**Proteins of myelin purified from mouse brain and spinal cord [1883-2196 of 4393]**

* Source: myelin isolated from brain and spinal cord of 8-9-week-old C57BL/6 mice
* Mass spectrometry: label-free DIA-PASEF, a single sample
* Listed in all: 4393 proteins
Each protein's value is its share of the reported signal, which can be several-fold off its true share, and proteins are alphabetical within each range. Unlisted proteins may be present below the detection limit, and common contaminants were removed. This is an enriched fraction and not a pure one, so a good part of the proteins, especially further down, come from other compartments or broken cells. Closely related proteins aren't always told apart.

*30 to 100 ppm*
* ATP-binding cassette sub-family A member 6 (Abca6); annotated in: Golgi
* ATP-binding cassette sub-family B member 10, mitochondrial (Abcb10); annotated in: mitochondrion
* Mitochondrial potassium channel ATP-binding subunit (Abcb8); annotated in: mitochondrion
* ATP-binding cassette sub-family C member 8 (Abcc8)
* Ankyrin repeat- and BTB/POZ domain-containing protein 3 (Abtb3); annotated in: membrane
* Acyl-CoA-binding domain-containing protein 5 (Acbd5); annotated in: peroxisome
* Acyl-coenzyme A thioesterase 1 (Acot1); annotated in: cytoplasm and cytosol
* Fatty acid CoA ligase Acsl3 (Acsl3); annotated in: mitochondrion and peroxisome
* N-acyl-aromatic-L-amino acid amidohydrolase (carboxylate-forming) (Acy3); annotated in: apical cell membrane and cytoplasm
* Adenylate cyclase type 8 (Adcy8); annotated in: cell membrane and basolateral cell membrane
* Adipose-secreted signaling protein (Adissp); annotated in: secreted
* 2-aminoethanethiol dioxygenase (Ado)
* Adenylosuccinate synthetase isozyme 2 (Adss2); annotated in: cytoplasm and mitochondrion
* Glycogen debranching enzyme (Agl)
* Axin interactor, dorsalization-associated protein (Aida)
* Apoptosis-inducing factor 3 (Aifm3); annotated in: mitochondrion
* AH receptor-interacting protein (Aip); annotated in: cytoplasm
* RAC-alpha serine/threonine-protein kinase (Akt1); annotated in: cytoplasm and nucleus
* Aldehyde dehydrogenase X, mitochondrial (Aldh1b1); annotated in: mitochondrion
* Mineralization regulator ANKH (Ankh); annotated in: cell membrane
* Ankyrin repeat and IBR domain-containing protein 1 (Ankib1)
* Acidic leucine-rich nuclear phosphoprotein 32 family member B (Anp32b); annotated in: nucleus
* Aminopeptidase N (Anpep); annotated in: cell membrane
* ADP-ribosylation factor GTPase-activating protein 1 (Arfgap1); annotated in: cytoplasm and Golgi
* ADP-ribosylation factor GTPase-activating protein 2 (Arfgap2); annotated in: cytoplasm and Golgi
* Rho GTPase-activating protein 21 (Arhgap21); annotated in: Golgi and cell junction
* Rho guanine nucleotide exchange factor 33 (Arhgef33)
* Armadillo repeat-containing protein 1 (Armc1); annotated in: cytoplasm and mitochondrion
* Actin-related protein 2/3 complex subunit 1B (Arpc1b); annotated in: cytoplasm and cytoskeleton
* Beta-arrestin-1 (Arrb1); annotated in: cytoplasm and nucleus
* Argininosuccinate lyase (Asl)
* Bifunctional purine biosynthesis protein ATIC (Atic); annotated in: cytoplasm and cytosol
* Atlastin-1 (Atl1); annotated in: endoplasmic reticulum and Golgi
* Sodium/potassium-transporting ATPase subunit alpha-4 (Atp1a4); annotated in: cell membrane
* V-type proton ATPase subunit F (Atp6v1f); annotated in: cytoplasmic vesicle and secretory vesicle
* ATP synthase mitochondrial F1 complex assembly factor 1 (Atpaf1); annotated in: mitochondrion
* Ataxin-10 (Atxn10); annotated in: cytoplasm and perinuclear region
* Dual E2 ubiquitin-conjugating enzyme/E3 ubiquitin-protein ligase BIRC6 (Birc6); annotated in: Golgi and endosome
* UPF0696 protein C11orf68 homolog (Bles03)
* Biliverdin reductase A (Blvra); annotated in: cytoplasm and cytosol
* BRI3-binding protein (Bri3bp); annotated in: mitochondrion
* Protein bassoon (Bsn); annotated in: cytoplasm and presynaptic active zone
* Complement C1q subcomponent subunit C (C1qc); annotated in: secreted and cell surface
* Carbonic anhydrase 3 (Ca3); annotated in: cytoplasm
* Calcium-binding protein 39-like (Cab39l)
* Voltage-dependent calcium channel subunit alpha-2/delta-1 (Cacna2d1); annotated in: membrane and cell membrane
* Calumenin (Calu); annotated in: endoplasmic reticulum and Golgi
* Calcium/calmodulin-dependent protein kinase type 1D (Camk1d); annotated in: cytoplasm and nucleus
* Calcium/calmodulin-dependent protein kinase kinase 1 (Camkk1); annotated in: cytoplasm and nucleus
* Calpain small subunit 1 (Capns1); annotated in: cytoplasm and cell membrane
* Carnosine synthase 1 (Carns1)
* Caveolin-1 (Cav1); annotated in: Golgi and cell membrane
* Carbonyl reductase [NADPH] 3 (Cbr3); annotated in: cytoplasm
* CD151 antigen (Cd151); annotated in: cell membrane
* Cysteine and histidine-rich domain-containing protein 1 (Chordc1)
* Cytoskeleton-associated protein 4 (Ckap4); annotated in: endoplasmic reticulum and cell membrane
* Chloride channel CLIC-like protein 1 (Clcc1); annotated in: endoplasmic reticulum
* Calsyntenin-1 (Clstn1); annotated in: postsynaptic cell membrane and endoplasmic reticulum
* C-Maf-inducing protein (Cmip); annotated in: nucleus and cytoplasm
* CCHC-type zinc finger nucleic acid binding protein (Cnbp); annotated in: nucleus and cytoplasm
* Protein canopy homolog 2 (Cnpy2); annotated in: endoplasmic reticulum
* Collagen alpha-2(VI) chain (Col6a2); annotated in: secreted and extracellular space
* Catechol O-methyltransferase (Comt); annotated in: cytoplasm and cell membrane
* Catechol O-methyltransferase domain-containing protein 1 (Comtd1); annotated in: membrane
* COP9 signalosome complex subunit 3 (Cops3); annotated in: cytoplasm and nucleus
* COP9 signalosome complex subunit 8 (Cops8); annotated in: cytoplasm and nucleus
* Coactosin-like protein (Cotl1); annotated in: cytoplasm and cytoskeleton
* Cytochrome c oxidase subunit 7A2-like, mitochondrial (Cox7a2l); annotated in: mitochondrion
* Copine-1 (Cpne1); annotated in: nucleus and cytoplasm
* Copine-9 (Cpne9)
* Cysteine-rich PDZ-binding protein (Cript); annotated in: cytoplasm and synapse
* Cartilage acidic protein 1 (Crtac1); annotated in: secreted and extracellular space
* C-terminal-binding protein 1 (Ctbp1); annotated in: cytoplasm and nucleus
* CTD nuclear envelope phosphatase 1 (Ctdnep1); annotated in: endoplasmic reticulum and nucleus
* Cathepsin B (Ctsb); annotated in: lysosome and melanosome
* Cortactin-binding protein 2 (Cttnbp2); annotated in: cytoplasm and cell cortex
* Cytoplasmic FMR1-interacting protein 1 (Cyfip1); annotated in: cytoplasm and perinuclear region
* ATP-dependent RNA helicase DDX19A (Ddx19a); annotated in: cytoplasm and nucleus
* ATP-dependent RNA helicase DDX3X (Ddx3x); annotated in: cell membrane and nucleus
* Probable ATP-dependent RNA helicase DDX5 (Ddx5); annotated in: nucleus and nucleolus
* Sphingolipid delta(4)-desaturase DES1 (Degs1); annotated in: mitochondrion and endoplasmic reticulum
* Diacylglycerol kinase iota (Dgki); annotated in: cell projection and axon
* GTP-binding protein Di-Ras1 (Diras1); annotated in: cell membrane
* Disks large homolog 3 (Dlg3)
* DnaJ homolog subfamily B member 1 (Dnajb1); annotated in: cytoplasm and nucleus
* DnaJ homolog subfamily C member 8 (Dnajc8); annotated in: nucleus
* Dedicator of cytokinesis protein 1 (Dock1); annotated in: cytoplasm and membrane
* EF-hand domain-containing protein D2 (Efhd2); annotated in: membrane raft
* Eukaryotic translation initiation factor 3 subunit C (Eif3c); annotated in: cytoplasm
* Eukaryotic translation initiation factor 4E (Eif4e); annotated in: cytoplasm and p-body
* Elastin (Eln); annotated in: secreted and extracellular space
* Elongin-C (Eloc); annotated in: nucleus
* Elongator complex protein 1 (Elp1); annotated in: cytoplasm and nucleus
* Elongator complex protein 2 (Elp2); annotated in: cytoplasm and nucleus
* Echinoderm microtubule-associated protein-like 2 (Eml2); annotated in: cytoplasm and cytoskeleton
* Protein enabled homolog (Enah); annotated in: cytoplasm and cytoskeleton
* Endonuclease G, mitochondrial (Endog); annotated in: mitochondrion
* Bifunctional epoxide hydrolase 2 (Ephx2); annotated in: cytoplasm and peroxisome
* S-formylglutathione hydrolase (Esd); annotated in: cytoplasm and cytoplasmic vesicle
* Exocyst complex component 5 (Exoc5); annotated in: cytoplasm and midbody
* Fatty acid 2-hydroxylase (Fa2h); annotated in: endoplasmic reticulum and microsome membrane
* FAS-associated factor 2 (Faf2); annotated in: cytoplasm and lipid droplet
* Oxaloacetate tautomerase Fahd2a, mitochondrial (Fahd2a); annotated in: mitochondrion
* Protein FAM171B (Fam171b); annotated in: cytoplasmic granule and membrane
* Farnesyl pyrophosphate synthase (Fdps); annotated in: cytoplasm
* Peptidyl-prolyl cis-trans isomerase FKBP1A (Fkbp1a); annotated in: cytoplasm and cytosol
* Protein farnesyltransferase/geranylgeranyltransferase type-1 subunit alpha (Fnta)
* Fibronectin type III and SPRY domain-containing protein 1 (Fsd1); annotated in: cytoplasm and cytoskeleton
* Far upstream element (FUSE) binding protein 3 (Fubp3)
* RNA-binding protein FXR1 (Fxr1); annotated in: cytoplasm and cytoplasmic ribonucleoprotein granule
* RNA-binding protein FXR2 (Fxr2); annotated in: cytoplasm and cytoplasmic ribonucleoprotein granule
* GRB2-associated-binding protein 1 (Gab1)
* Gamma-aminobutyric acid receptor subunit beta-1 (Gabrb1); annotated in: postsynaptic cell membrane and cell membrane
* Glutamate--cysteine ligase catalytic subunit (Gclc)
* Glutamate--cysteine ligase regulatory subunit (Gclm)
* Glycerophosphodiester phosphodiesterase 1 (Gde1); annotated in: cell membrane and cytoplasmic vesicle membrane
* GDP-mannose 4,6 dehydratase (Gmds)
* Mannose-1-phosphate guanylyltransferase catalytic subunit beta (Gmppb); annotated in: cytoplasm
* GMP synthase [glutamine-hydrolyzing] (Gmps); annotated in: cytoplasm and cytosol
* Guanine nucleotide-binding protein G(I)/G(S)/G(O) subunit gamma-3 (Gng3); annotated in: cell membrane
* Growth factor receptor-bound protein 2 (Grb2); annotated in: nucleus and cytoplasm
* Glutamate receptor 3 (Gria3); annotated in: cell membrane and postsynaptic cell membrane
* Glutamate receptor 4 (Gria4); annotated in: cell membrane and postsynaptic cell membrane
* Beta-adrenergic receptor kinase 1 (Grk2); annotated in: cytoplasm and cell membrane
* Glutathione S-transferase omega-1 (Gsto1); annotated in: cytoplasm and cytosol
* Hyaluronan and proteoglycan link protein 1 (Hapln1); annotated in: secreted and extracellular space
* Hemoglobin subunit epsilon-Y2 (Hbb-y)
* Hepatocyte growth factor-regulated tyrosine kinase substrate (Hgs); annotated in: cytoplasm and early endosome membrane
* Adenosine 5'-monophosphoramidase HINT2 (Hint2); annotated in: mitochondrion
* Heterogeneous nuclear ribonucleoprotein D-like (Hnrnpdl); annotated in: nucleus and cytoplasm
* Heterogeneous nuclear ribonucleoprotein Q (Hnrnpr)
* 3-keto-steroid reductase/17-beta-hydroxysteroid dehydrogenase 7 (Hsd17b7); annotated in: endoplasmic reticulum
* Serine protease HTRA2, mitochondrial (Htra2); annotated in: mitochondrion
* Hyccin 2 (Hycc2); annotated in: cytoplasm and cytosol
* Interleukin enhancer-binding factor 2 (Ilf2); annotated in: nucleus and nucleolus
* Scaffold protein ILK (Ilk); annotated in: cell junction and focal adhesion
* Phosphatidylinositide phosphatase SAC2 (Inpp5f); annotated in: membrane and clathrin-coated pit
* IST1 homolog (Ist1); annotated in: cytoplasmic vesicle and cytoplasm
* Integrin alpha-V (Itgav); annotated in: cell membrane and cell junction
* Intersectin-1 (Itsn1); annotated in: endomembrane system and synapse
* Voltage-gated potassium channel subunit beta-1 (Kcnab1); annotated in: cytoplasm and membrane
* Kinesin-like protein KIF3B (Kif3b); annotated in: cytoplasm and cytoskeleton
* Kinesin heavy chain isoform 5A (Kif5a); annotated in: cytoplasm and perinuclear region
* Prolow-density lipoprotein receptor-related protein 1 (Lrp1); annotated in: cell membrane and membrane
* Alpha-2-macroglobulin receptor-associated protein (Lrpap1); annotated in: rough endoplasmic reticulum lumen and endoplasmic reticulum
* Leucine zipper protein 1 (Luzp1); annotated in: cytoplasm and cytoskeleton
* Microtubule-actin cross-linking factor 1, isoforms 1/2/3/4 (Macf1); annotated in: cytoplasm and cytoskeleton
* Membrane-associated guanylate kinase, WW and PDZ domain-containing protein 2 (Magi2); annotated in: cytoplasm and late endosome
* C-Jun-amino-terminal kinase-interacting protein 1 (Mapk8ip1); annotated in: cytoplasm and perinuclear region
* NADP-dependent malic enzyme, mitochondrial (Me3); annotated in: mitochondrion
* Mediator of RNA polymerase II transcription subunit 26 (Med26); annotated in: nucleus
* Melanoma inhibitory activity protein 2 (Mia2); annotated in: endoplasmic reticulum
* Calcium uptake protein 3, mitochondrial (Micu3); annotated in: mitochondrion
* Large ribosomal subunit protein uL15m (Mrpl15); annotated in: mitochondrion
* Small ribosomal subunit protein mS34 (Mrps34); annotated in: mitochondrion
* Ribosome-recycling factor, mitochondrial (Mrrf); annotated in: mitochondrion
* Myotubularin-related protein 10 (Mtmr10)
* Diphosphomevalonate decarboxylase (Mvd); annotated in: cytoplasm
* NAD kinase 2, mitochondrial (Nadk2); annotated in: mitochondrion
* ATP-dependent (S)-NAD(P)H-hydrate dehydratase (Naxd); annotated in: mitochondrion
* Neutral cholesterol ester hydrolase 1 (Nceh1); annotated in: cell membrane and microsome
* Nectin-1 (Nectin1); annotated in: cell membrane and cell junction
* E3 ubiquitin-protein ligase NEDD4 (Nedd4); annotated in: cytoplasm and nucleus
* Nidogen-2 (Nid2); annotated in: secreted and extracellular space
* NIF3-like protein 1 (Nif3l1); annotated in: cytoplasm and nucleus
* Neuroligin-2 (Nlgn2); annotated in: cell membrane and postsynaptic cell membrane
* Glycylpeptide N-tetradecanoyltransferase 1 (Nmt1); annotated in: cytoplasm and cytosol
* NPC intracellular cholesterol transporter 1 (Npc1); annotated in: late endosome membrane and lysosome
* NAD(P)H dehydrogenase [quinone] 1 (Nqo1); annotated in: cytoplasm and cytosol
* Nuclear receptor-interacting protein 3 (Nrip3)
* Neurexin-1 (Nrxn1); annotated in: presynaptic cell membrane
* NudC domain-containing protein 1 (Nudcd1); annotated in: cytoplasm and nucleus
* Nuclear pore glycoprotein p62 (Nup62); annotated in: nucleus and nuclear pore complex
* Proliferation-associated protein 2G4 (Pa2g4); annotated in: cytoplasm and nucleus
* Phosphofurin acidic cluster sorting protein 1 (Pacs1); annotated in: Golgi
* Platelet-activating factor acetylhydrolase IB subunit alpha1 (Pafah1b3); annotated in: cytoplasm
* Protein PALS1 (Pals1); annotated in: Golgi and cell membrane
* Protocadherin 1 (Pcdh1)
* Purkinje cell protein 4-like protein 1 (Pcp4l1)
* High affinity cAMP-specific and IBMX-insensitive 3',5'-cyclic phosphodiesterase 8A (Pde8a)
* Pyridoxal-dependent decarboxylase domain-containing protein 1 (Pdxdc1)
* Xaa-Pro dipeptidase (Pepd)
* Phosphoribosylformylglycinamidine synthase (Pfas); annotated in: cytoplasm
* 6-phosphofructo-2-kinase/fructose-2,6-bisphosphatase 2 (Pfkfb2)
* Glycerol-3-phosphate phosphatase (Pgp)
* Phosphatidylinositol-4-phosphate 3-kinase catalytic subunit type 2 beta (Pik3c2b)
* Phosphatidylinositol 5-phosphate 4-kinase type-2 beta (Pip4k2b); annotated in: endoplasmic reticulum and cell membrane
* Putative phospholipase B-like 2 (Plbd2); annotated in: lysosome
* Pleckstrin homology domain-containing family D member 1 (Plekhd1)
* Pleckstrin homology domain-containing family H member 1 (Plekhh1)
* Plexin-A1 (Plxna1); annotated in: cell membrane
* Plexin-A4 (Plxna4); annotated in: cell membrane
* Polymerase delta-interacting protein 2 (Poldip2); annotated in: mitochondrion and nucleus
* Protein phosphatase 1E (Ppm1e); annotated in: nucleus and cytoplasm
* Protein phosphatase 1 regulatory subunit 12B (Ppp1r12b); annotated in: cytoplasm and cytoskeleton
* Neurabin-2 (Ppp1r9b); annotated in: cytoplasm and cytoskeleton
* Prolyl endopeptidase-like (Prepl); annotated in: cytoplasm and cytosol
* Protein arginine N-methyltransferase 5 (Prmt5); annotated in: cytoplasm and nucleus
* Ribose-phosphate pyrophosphokinase 2 (Prps2)
* PH and SEC7 domain-containing protein 2 (Psd2); annotated in: cell membrane and cell projection
* Proteasome subunit alpha type-2 (Psma2); annotated in: cytoplasm and nucleus
* Proteasome subunit beta type-1 (Psmb1); annotated in: cytoplasm and nucleus
* Proteasome subunit beta type-5 (Psmb5); annotated in: cytoplasm and nucleus
* 26S proteasome regulatory subunit 6B (Psmc4); annotated in: cytoplasm and nucleus
* 26S proteasome non-ATPase regulatory subunit 1 (Psmd1)
* Proteasome inhibitor PI31 subunit (Psmf1); annotated in: cytoplasm and endoplasmic reticulum
* Prostacyclin synthase (Ptgis); annotated in: endoplasmic reticulum
* Prostaglandin reductase 2 (Ptgr2); annotated in: cytoplasm
* Parathymosin (Ptms)
* Phosphatidylglycerophosphatase and protein-tyrosine phosphatase 1 (Ptpmt1); annotated in: mitochondrion
* Pyrroline-5-carboxylate reductase 2 (Pycr2); annotated in: cytoplasm and mitochondrion
* Small membrane A-kinase anchor protein (Q9CPS8); annotated in: cell membrane
* Ras-related protein Rab-2B (Rab2b); annotated in: cell membrane and endoplasmic reticulum
* Geranylgeranyl transferase type-2 subunit beta (Rabggtb)
* Ral GTPase-activating protein subunit alpha-1 (Ralgapa1); annotated in: cytoplasm and nucleus
* Rap1 GTPase-activating protein 1 (Rap1gap); annotated in: Golgi
* RCC1 and BTB domain-containing protein 1 (Rcbtb1); annotated in: nucleus
* RELT-like protein 1 (Rell1); annotated in: cell membrane
* Chaperone Ric-8A (Ric8a); annotated in: cytoplasm and cell cortex
* Regulating synaptic membrane exocytosis protein 3 (Rims3); annotated in: synapse
* Regulator of microtubule dynamics protein 1 (Rmdn1); annotated in: cytoplasm and cytoskeleton
* E3 ubiquitin-protein ligase RNF14 (Rnf14); annotated in: cytoplasm and nucleus
* RING finger protein 214 (Rnf214)
* Protein XRP2 (Rp2); annotated in: cell membrane and cell projection
* Large ribosomal subunit protein eL13 (Rpl13); annotated in: cytoplasm
* Large ribosomal subunit protein eL32 (Rpl32); annotated in: cytoplasm
* Large ribosomal subunit protein uL18 (Rpl5); annotated in: cytoplasm and nucleus
* Small ribosomal subunit protein uS17 (Rps11); annotated in: cytoplasm and nucleus
* Small ribosomal subunit protein eS24 (Rps24); annotated in: cytoplasm and nucleus
* Small ribosomal subunit protein eS1 (Rps3a); annotated in: cytoplasm and nucleus
* Rhotekin (Rtkn)
* RuvB-like 1 (Ruvbl1); annotated in: nucleus and nucleoplasm
* RuvB-like 2 (Ruvbl2); annotated in: nucleus and nucleoplasm
* Small COPII coat GTPase SAR1B (Sar1b); annotated in: endoplasmic reticulum and Golgi
* Sodium channel regulatory subunit beta-1 (Scn1b); annotated in: cell membrane and perikaryon
* Protein scribble homolog (Scrib); annotated in: cell membrane and cell junction
* Vesicle-trafficking protein SEC22b (Sec22b); annotated in: endoplasmic reticulum and Golgi
* Glia-derived nexin (Serpine2); annotated in: secreted and extracellular space
* Serpin H1 (Serpinh1); annotated in: endoplasmic reticulum
* Small glutamine-rich tetratricopeptide repeat-containing protein alpha (Sgta); annotated in: cytoplasm and nucleus
* Endophilin-A2 (Sh3gl1); annotated in: cytoplasm and early endosome membrane
* Endophilin-B1 (Sh3glb1); annotated in: cytoplasm and Golgi
* Endophilin-B2 (Sh3glb2); annotated in: cytoplasm
* Serine/threonine-protein kinase SIK3 (Sik3); annotated in: cytoplasm
* Solute carrier family 12 member 6 (Slc12a6); annotated in: cell membrane and basolateral cell membrane
* Solute carrier family 12 member 9 (Slc12a9); annotated in: cell membrane and lysosome
* Vesicular glutamate transporter 2 (Slc17a6); annotated in: cytoplasmic vesicle and secretory vesicle
* Solute carrier family 22 member 23 (Slc22a23); annotated in: membrane
* Electrogenic aspartate/glutamate antiporter SLC25A13, mitochondrial (Slc25a13); annotated in: mitochondrion
* Brain mitochondrial carrier protein 1 (Slc25a14); annotated in: mitochondrion
* Proton-coupled zinc antiporter SLC30A1 (Slc30a1); annotated in: cell membrane and basolateral cell membrane
* Sodium- and chloride-dependent taurine transporter (Slc6a6); annotated in: cell membrane
* Large neutral amino acids transporter small subunit 1 (Slc7a5); annotated in: apical cell membrane and cell membrane
* Sodium/calcium exchanger 2 (Slc8a2); annotated in: cell membrane and basolateral cell membrane
* Stromal membrane-associated protein 1 (Smap1); annotated in: cell membrane
* Structural maintenance of chromosomes protein 3 (Smc3); annotated in: nucleus and chromosome
* Smoothelin (Smtn); annotated in: cytoplasm and cytoskeleton
* Sorting nexin-27 (Snx27); annotated in: early endosome membrane and cytoplasm
* Sorting nexin-4 (Snx4); annotated in: early endosome and early endosome membrane
* Sorting nexin-6 (Snx6); annotated in: early endosome membrane and cytoplasmic vesicle
* Sortilin-related receptor (Sorl1); annotated in: Golgi and endosome membrane
* SPARC-like protein 1 (Sparcl1); annotated in: secreted and extracellular space
* Cytospin-B (Specc1); annotated in: nucleus and membrane
* Mitochondrial inner membrane m-AAA protease component paraplegin (Spg7); annotated in: mitochondrion
* Spectrin beta chain (Sptbn4)
* Signal recognition particle receptor subunit alpha (Srpra); annotated in: endoplasmic reticulum
* Serine/arginine-rich splicing factor 7 (Srsf7); annotated in: nucleus and cytoplasm
* Translocon-associated protein subunit alpha (Ssr1); annotated in: endoplasmic reticulum
* Stathmin-3 (Stmn3); annotated in: Golgi and cell projection
* Syntaxin-2 (Stx2); annotated in: membrane
* Syntaxin-8 (Stx8); annotated in: membrane
* Synaptojanin-2 (Synj2); annotated in: cytoplasm and cell membrane
* Synaptotagmin-11 (Syt11); annotated in: cytoplasmic vesicle membrane and perikaryon
* Synaptotagmin-12 (Syt12); annotated in: cytoplasmic vesicle and secretory vesicle
* Synaptotagmin-3 (Syt3); annotated in: cell membrane and cytoplasmic vesicle
* Transgelin (Tagln); annotated in: cytoplasm
* Threonine--tRNA ligase 1, cytoplasmic (Tars1); annotated in: cytoplasm
* FAST kinase domain-containing protein 4 (Tbrg4); annotated in: mitochondrion
* T-complex protein 11-like protein 1 (Tcp11l1)
* Testis-expressed protein 2 (Tex2); annotated in: endoplasmic reticulum and nucleus
* Transcription factor A, mitochondrial (Tfam); annotated in: mitochondrion and nucleus
* Tomoregulin-1 (Tmeff1); annotated in: cell membrane
* Transmembrane protein 33 (Tmem33); annotated in: endoplasmic reticulum and melanosome
* Transmembrane protein 9B (Tmem9b); annotated in: lysosome and early endosome membrane
* Tumor necrosis factor receptor superfamily member 21 (Tnfrsf21); annotated in: cell membrane
* Traf2 and NCK-interacting protein kinase (Tnik); annotated in: nucleus and cytoplasm
* Transportin-1 (Tnpo1); annotated in: cytoplasm and nucleus
* Apoptosis-stimulating of p53 protein 2 (Tp53bp2); annotated in: cytoplasm and perinuclear region
* TNF receptor-associated factor 3 (Traf3); annotated in: cytoplasm and endosome
* Trafficking protein particle complex 8 (Trappc8)
* Triple functional domain protein (Trio); annotated in: cytoplasm and cell projection
* Tuberin (Tsc2); annotated in: lysosome and cytoplasm
* Elongation factor Ts, mitochondrial (Tsfm); annotated in: mitochondrion
* Tetraspanin-14 (Tspan14); annotated in: cell membrane
* Tetraspanin-7 (Tspan7); annotated in: membrane
* Thioredoxin reductase 1, cytoplasmic (Txnrd1); annotated in: cytoplasm
* Tyrosine-protein kinase receptor TYRO3 (Tyro3); annotated in: cell membrane
* E3 ubiquitin-protein ligase UBR1 (Ubr1); annotated in: cytoplasm and cytosol
* Ubiquitin recognition factor in ER-associated degradation protein 1 (Ufd1); annotated in: nucleus and cytoplasm
* Ubiquitin-fold modifier 1 (Ufm1); annotated in: nucleus and cytoplasm
* General vesicular transport factor p115 (Uso1); annotated in: cytoplasm and cytosol
* ubiquitinyl hydrolase 1 (Usp31)
* Spermatogenesis-defective protein 39 homolog (Vipas39); annotated in: cytoplasm and cytoplasmic vesicle
* Vacuolar protein sorting-associated protein 33A (Vps33a); annotated in: cytoplasmic vesicle and late endosome membrane
* Vacuolar protein sorting-associated protein VTA1 homolog (Vta1); annotated in: cytoplasm and endosome membrane
* Vesicle transport through interaction with t-SNAREs homolog 1B (Vti1b); annotated in: early endosome membrane and late endosome membrane
* Actin nucleation-promoting factor WASL (Wasl); annotated in: cytoplasm and cytoskeleton
* WW domain-binding protein 2 (Wbp2); annotated in: cytoplasm and nucleus
* WD repeat-containing protein 13 (Wdr13); annotated in: nucleus
* WD repeat-containing protein 35 (Wdr35); annotated in: cytoplasm and cytoskeleton
* WD repeat-containing protein 91 (Wdr91); annotated in: early endosome membrane and late endosome membrane
* WW domain-containing oxidoreductase (Wwox); annotated in: cytoplasm and nucleus
* Zinc finger C2HC domain-containing protein 1A (Zc2hc1a)
* Protein zer-1 homolog (Zer1)